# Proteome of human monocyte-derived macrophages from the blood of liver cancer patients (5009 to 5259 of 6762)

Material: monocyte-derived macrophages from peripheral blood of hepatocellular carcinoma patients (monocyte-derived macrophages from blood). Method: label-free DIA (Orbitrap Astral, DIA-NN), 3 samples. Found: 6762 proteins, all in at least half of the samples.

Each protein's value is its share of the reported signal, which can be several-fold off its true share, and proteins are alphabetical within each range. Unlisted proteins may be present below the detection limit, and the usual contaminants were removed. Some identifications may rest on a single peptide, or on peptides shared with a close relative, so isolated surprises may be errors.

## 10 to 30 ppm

| symbol | name |
| --- | --- |
| A0A087WV05 | c-Myc-binding protein |
| AASDHPPT | L-aminoadipate-semialdehyde dehydrogenase-phosphopantetheinyl transferase |
| ABCA3 | Phospholipid-transporting ATPase ABCA3 |
| ABHD17B | Alpha/beta hydrolase domain-containing protein 17B |
| ABHD5 | 1-acylglycerol-3-phosphate O-acyltransferase ABHD5 |
| ABRAXAS2 | BRISC complex subunit Abraxas 2 |
| ACSS2 | Acetyl-coenzyme A synthetase, cytoplasmic |
| ADA | adenosine deaminase |
| AFAP1 | Actin filament-associated protein 1 |
| AFP | Alpha-fetoprotein |
| AIDA | Axin interactor, dorsalization-associated protein |
| ALDH1A2 | Retinal dehydrogenase 2 |
| ALDH5A1 | Succinate-semialdehyde dehydrogenase, mitochondrial |
| ALG12 | Dol-P-Man:Man(7)GlcNAc(2)-PP-Dol alpha-1,6-mannosyltransferase |
| ANKRD28 | Serine/threonine-protein phosphatase 6 regulatory ankyrin repeat subunit A |
| ANKRD31 | Ankyrin repeat domain-containing protein 31 |
| AP1S2 | AP-1 complex subunit sigma-2 |
| ARFGAP1 | ADP-ribosylation factor GTPase-activating protein 1 |
| ARFRP1 | ADP-ribosylation factor-related protein 1 |
| ARHGAP10 | Rho GTPase-activating protein 10 |
| ARID4B | AT-rich interactive domain-containing protein 4B |
| ARL5B | ADP-ribosylation factor-like protein 5B |
| ASAP2 | Arf-GAP with SH3 domain, ANK repeat and PH domain-containing protein 2 |
| ASPSCR1 | Tether containing UBX domain for GLUT4 |
| ATG5 | Autophagy protein 5 |
| ATP6V1C2 | V-type proton ATPase subunit C 2 |
| ATPAF2 | ATP synthase mitochondrial F1 complex assembly factor 2 |
| BAG4 | BAG family molecular chaperone regulator 4 |
| BOD1 | Biorientation of chromosomes in cell division protein 1 |
| BRD1 | Bromodomain-containing protein 1 |
| BRD7 | Bromodomain containing 7 |
| C1orf52 | UPF0690 protein C1orf52 |
| CAMK2G | Calcium/calmodulin-dependent protein kinase type II subunit gamma |
| CASP4 | Caspase-4 |
| CASP7 | Caspase-7 |
| CBX8 | Chromobox protein homolog 8 |
| CCDC22 | Coiled-coil domain-containing protein 22 |
| CCDC71 | Coiled-coil domain-containing protein 71 |
| CCNL1 | Cyclin-L1 |
| CD2AP | CD2-associated protein |
| CD99L2 | CD99 antigen-like protein 2 |
| CDK13 | Cyclin-dependent kinase 13 |
| CES2 | Cocaine esterase |
| CHKB | Choline/ethanolamine kinase |
| CIAO2B | Cytosolic iron-sulfur assembly component 2B |
| CLP1 | Polyribonucleotide 5'-hydroxyl-kinase Clp1 |
| CNOT3 | CCR4-NOT transcription complex subunit 3 |
| COA5 | Cytochrome c oxidase assembly factor 5 |
| COG1 | Conserved oligomeric Golgi complex subunit 1 |
| COG5 | Conserved oligomeric Golgi complex subunit 5 |
| COMMD6 | COMM domain-containing protein 6 |
| COMMD9 | COMM domain-containing protein 9 |
| COQ10B | Coenzyme Q-binding protein COQ10 homolog B, mitochondrial |
| CRYL1 | Lambda-crystallin homolog |
| CSNK2A3 | Casein kinase II subunit alpha 3 |
| CTDP1 | RNA polymerase II subunit A C-terminal domain phosphatase |
| CUSTOS | Protein CUSTOS |
| DCDC2 | Doublecortin domain-containing protein 2 |
| DDX20 | Probable ATP-dependent RNA helicase DDX20 |
| DHRS4L2 | Dehydrogenase/reductase SDR family member 4-like 2 |
| DNAJC17 | DnaJ homolog subfamily C member 17 |
| DNM1 | Dynamin-1 |
| DOHH | Deoxyhypusine hydroxylase |
| DOT1L | Histone-lysine N-methyltransferase, H3 lysine-79 specific |
| ECHDC3 | Enoyl-CoA hydratase domain-containing protein 3, mitochondrial |
| EIF2B4 | Translation initiation factor eIF2B subunit delta |
| ELF1 | ETS-related transcription factor Elf-1 |
| ELL | RNA polymerase II elongation factor ELL |
| EML3 | Echinoderm microtubule-associated protein-like 3 |
| ERC2 | ERC protein 2 |
| EXOC4 | Exocyst complex component 4 |
| FAM234A | Protein FAM234A |
| FAM91A1 | Protein FAM91A1 |
| FARP2 | FERM, ARH/RhoGEF and pleckstrin domain protein 2 |
| FCGR1BP | Putative high affinity immunoglobulin gamma Fc receptor IB |
| FDX2 | Ferredoxin-2, mitochondrial |
| FKBP7 | Peptidyl-prolyl cis-trans isomerase FKBP7 |
| FMR1 | Fragile X messenger ribonucleoprotein 1 |
| FN3KRP | Ketosamine-3-kinase |
| FNBP1 | Formin binding protein 1 |
| FNBP4 | Formin-binding protein 4 |
| FOXJ3 | Forkhead box protein J3 |
| G6PC3 | Glucose-6-phosphatase 3 |
| GIMAP1-GIMAP5 | GIMAP1-GIMAP5 readthrough |
| GIPC1 | PDZ domain-containing protein GIPC1 |
| GLIPR1 | Glioma pathogenesis-related protein 1 |
| GLMN | Glomulin |
| GLRX2 | Glutaredoxin-2, mitochondrial |
| GOLGA6L9 | Golgin subfamily A member 6-like protein 9 |
| GOLPH3 | Golgi phosphoprotein 3 |
| GPALPP1 | GPALPP motifs-containing protein 1 |
| GRM1 | Metabotropic glutamate receptor 1 |
| GTF2E2 | Transcription initiation factor IIE subunit beta |
| GTPBP1 | GTP-binding protein 1 |
| HDHD2 | Haloacid dehalogenase-like hydrolase domain-containing protein 2 |
| HIPK1 | Homeodomain-interacting protein kinase 1 |
| HMGCR | 3-hydroxy-3-methylglutaryl-coenzyme A reductase |
| HSF1 | Heat shock factor protein 1 |
| IDS | Iduronate 2-sulfatase |
| IFNAR2-IL10RB | IFNAR2-IL10RB readthrough |
| IMMP2L | Mitochondrial inner membrane protease subunit 2 |
| INPP1 | Inositol polyphosphate 1-phosphatase |
| INTS2 | Integrator complex subunit 2 |
| ITM2C | Integral membrane protein 2C |
| KIAA0930 | Uncharacterized protein KIAA0930 |
| KLRC2 | NKG2-C type II integral membrane protein |
| KNG1 | Kininogen-1 |
| KNOP1 | Lysine-rich nucleolar protein 1 |
| KRT18 | Keratin, type I cytoskeletal 18 |
| LANCL2 | LanC-like protein 2 |
| LAT | Linker for activation of T-cells family member 1 |
| LIAS | Lipoyl synthase, mitochondrial |
| LIMD1 | LIM domain-containing protein 1 |
| LIMK1 | LIM domain kinase 1 |
| LONP2 | Lon protease homolog 2, peroxisomal |
| LRRC25 | Leucine-rich repeat-containing protein 25 |
| LRWD1 | Leucine-rich repeat and WD repeat-containing protein 1 |
| LSM14B | Protein LSM14 homolog B |
| LY75 | Lymphocyte antigen 75 |
| MAD2L1 | Mitotic spindle assembly checkpoint protein MAD2A |
| MBD4 | Methyl-CpG-binding domain protein 4 |
| MCUR1 | Mitochondrial calcium uniporter regulator 1 |
| MED10 | Mediator of RNA polymerase II transcription subunit 10 |
| MFN1 | Mitofusin-1 |
| MFSD11 | UNC93-like protein MFSD11 |
| MOV10 | Helicase MOV-10 |
| MRFAP1 | MORF4 family-associated protein 1 |
| MRPL34 | Large ribosomal subunit protein bL34m |
| MT-ND1 | NADH-ubiquinone oxidoreductase chain 1 |
| MTA3 | Metastasis-associated protein MTA3 |
| MTG2 | Mitochondrial ribosome-associated GTPase 2 |
| MVB12A | Multivesicular body subunit 12A |
| MXRA7 | Matrix-remodeling-associated protein 7 |
| MYH1 | Myosin-1 |
| MZT2A | Mitotic-spindle organizing protein 2A |
| NAA20 | N-alpha-acetyltransferase 20 |
| NCOA7 | Nuclear receptor coactivator 7 |
| NFRKB | Nuclear factor related to kappa-B-binding protein |
| NME6 | Nucleoside diphosphate kinase 6 |
| NPL | N-acetylneuraminate lyase |
| NRBP1 | Nuclear receptor-binding protein |
| NSMCE4A | Non-structural maintenance of chromosomes element 4 homolog A |
| NUBPL | Iron-sulfur cluster transfer protein NUBPL |
| ORC2 | Origin recognition complex subunit 2 |
| OSBP2 | Oxysterol-binding protein 2 |
| OSBPL9 | Oxysterol-binding protein-related protein 9 |
| OTUD6B | Deubiquitinase OTUD6B |
| PALM2AKAP2 | PALM2-AKAP2 fusion protein |
| PDXP | Chronophin |
| PDZD8 | PDZ domain-containing protein 8 |
| PELO | Protein pelota homolog |
| PFKFB2 | 6-phosphofructo-2-kinase/fructose-2,6-bisphosphatase 2 |
| PIGU | GPI-anchor transamidase component PIGU |
| PIN4 | Peptidyl-prolyl cis-trans isomerase NIMA-interacting 4 |
| PIP5K1C | Phosphatidylinositol-4-phosphate 5-kinase type 1 gamma |
| PLD1 | Phospholipase D1 |
| POFUT2 | GDP-fucose protein O-fucosyltransferase 2 |
| POLB | DNA polymerase beta |
| POLR1H | DNA-directed RNA polymerase I subunit RPA12 |
| POLR3F | DNA-directed RNA polymerase III subunit RPC6 |
| POP4 | Ribonuclease P protein subunit p29 |
| PPM1H | Protein phosphatase 1H |
| PPP1R21 | Protein phosphatase 1 regulatory subunit 21 |
| PRG4 | Proteoglycan 4 |
| PRKAB1 | 5'-AMP-activated protein kinase subunit beta-1 |
| PTPN23 | Tyrosine-protein phosphatase non-receptor type 23 |
| RAB12 | Ras-related protein Rab-12 |
| RAB33B | Ras-related protein Rab-33B |
| RAB43 | Ras-related protein Rab-43 |
| RANBP9 | Ran-binding protein 9 |
| RASAL2 | RAS protein activator like 2 |
| RBM45 | RNA-binding protein 45 |
| RBMS1 | RNA-binding motif, single-stranded-interacting protein 1 |
| RIC8A | Chaperone Ric-8A |
| RIMOC1 | RAB7A-interacting MON1-CCZ1 complex subunit 1 |
| RINT1 | RAD50-interacting protein 1 |
| RIPK1 | Receptor-interacting serine/threonine-protein kinase 1 |
| RNF213 | Ring finger protein 213 |
| RPP38 | Ribonuclease P protein subunit p38 |
| RTN2 | Reticulon-2 |
| RUSF1 | RUS family member 1 |
| RXRB | Retinoic acid receptor RXR-beta |
| SDE2 | Splicing regulator SDE2 |
| SELENOS | Selenoprotein S |
| SERPINB1 | Leukocyte elastase inhibitor |
| SH2B2 | SH2B adapter protein 2 |
| SHOC2 | Leucine-rich repeat protein SHOC-2 |
| SIRT3 | NAD-dependent protein deacetylase sirtuin-3, mitochondrial |
| SLC1A3 | Excitatory amino acid transporter 1 |
| SLC25A17 | Peroxisomal membrane protein PMP34 |
| SLC31A1 | High affinity copper uptake protein 1 |
| SLC39A1 | Zinc transporter ZIP1 |
| SLC39A11 | Zinc transporter ZIP11 |
| SMAD9 | SMAD family member 9 |
| SNX33 | Sorting nexin-33 |
| SPART | Spartin |
| SSBP3 | Single-stranded DNA-binding protein 3 |
| ST3GAL4 | CMP-N-acetylneuraminate-beta-galactosamide-alpha-2,3-sialyltransferase 4 |
| ST6GALNAC4 | Alpha-N-acetyl-neuraminyl-2,3-beta-galactosyl-1,3-N-acetyl-galactosaminide alpha-2,6-sialyltransferase |
| TAB2 | TGF-beta-activated kinase 1 and MAP3K7-binding protein 2 |
| TAF7 | Transcription initiation factor TFIID subunit 7 |
| TAPBPL | Tapasin-related protein |
| TBC1D4 | TBC1 domain family member 4 |
| TBCC | Tubulin-specific chaperone C |
| TBCEL | Tubulin-specific chaperone cofactor E-like protein |
| TDP1 | Tyrosyl-DNA phosphodiesterase 1 |
| TDRD7 | Tudor domain-containing protein 7 |
| TGFB2 | Transforming growth factor beta-2 proprotein |
| TM7SF2 | Delta(14)-sterol reductase TM7SF2 |
| TMEM164 | Transmembrane protein 164 |
| TMEM181 | Transmembrane protein 181 |
| TMEM41B | Transmembrane protein 41B |
| TMEM59 | Transmembrane protein 59 |
| TP53I11 | Tumor protein p53-inducible protein 11 |
| TPRN | Taperin |
| TREM2 | Triggering receptor expressed on myeloid cells 2 |
| TRIP13 | Pachytene checkpoint protein 2 homolog |
| TRIP6 | Thyroid receptor-interacting protein 6 |
| TRPS1 | Zinc finger transcription factor Trps1 |
| TTC17 | Tetratricopeptide repeat protein 17 |
| TUSC3 | Tumor suppressor candidate 3 |
| TUT7 | Terminal uridylyltransferase 7 |
| TXNDC9 | Thioredoxin domain-containing protein 9 |
| UBAP1 | Ubiquitin-associated protein 1 |
| UBL7 | Ubiquitin-like protein 7 |
| UCK2 | Uridine-cytidine kinase 2 |
| UHRF1 | E3 ubiquitin-protein ligase UHRF1 |
| URI1 | Unconventional prefoldin RPB5 interactor 1 |
| USE1 | Vesicle transport protein USE1 |
| USP36 | Ubiquitin carboxyl-terminal hydrolase 36 |
| USP9X | ubiquitinyl hydrolase 1 |
| UTP23 | rRNA-processing protein UTP23 homolog |
| UTP25 | U3 small nucleolar RNA-associated protein 25 homolog |
| UXT | Protein UXT |
| VPS11 | Vacuolar protein sorting-associated protein 11 homolog |
| VPS18 | Vacuolar protein sorting-associated protein 18 homolog |
| VPS9D1 | VPS9 domain-containing protein 1 |
| WAC | WW domain containing adaptor with coiled-coil |
| YES1 | Tyrosine-protein kinase Yes |
| ZBTB21 | Zinc finger and BTB domain-containing protein 21 |
| ZC3H12D | Probable ribonuclease ZC3H12D |
| ZC3H7B | Zinc finger CCCH domain-containing protein 7B |
| ZDHHC20 | Palmitoyltransferase ZDHHC20 |
| ZDHHC3 | Palmitoyltransferase ZDHHC3 |
| ZFP92 | Zinc finger protein 92 homolog |
| ZHX1 | Zinc fingers and homeoboxes protein 1 |
| ZMIZ1 | Zinc finger MIZ domain-containing protein 1 |
| ZNF429 | Zinc finger protein 429 |
| ZNF580 | Zinc finger protein 580 |
| ZNF687 | Zinc finger protein 687 |
| ZNF706 | Zinc finger protein 706 |